**IST1 homolog (IST1), Equus caballus**

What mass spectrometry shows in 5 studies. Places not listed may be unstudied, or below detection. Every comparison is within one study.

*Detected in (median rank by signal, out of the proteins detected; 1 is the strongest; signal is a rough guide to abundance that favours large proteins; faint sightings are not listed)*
• superficial digital flexor tendon [#1200 of 4600 (1 study)]
• common digital extensor tendon [#1200 of 3800 (1 study)]
• deep digital flexor tendon [#1200 of 3900 (1 study)]
• myofibroblasts [#1200 of 3200 (1 study)]
• left ventricle [#1500 of 4500 (1 study)]
• right ventricle [#1600 of 4600 (1 study)]
• articular cartilage [#1300 of 3000 (1 study)]
• left atrium [#1700 of 4500 (1 study)]
• right atrium [#1800 of 4800 (1 study)]
• endometrium [#1400 of 2000 (1 study)]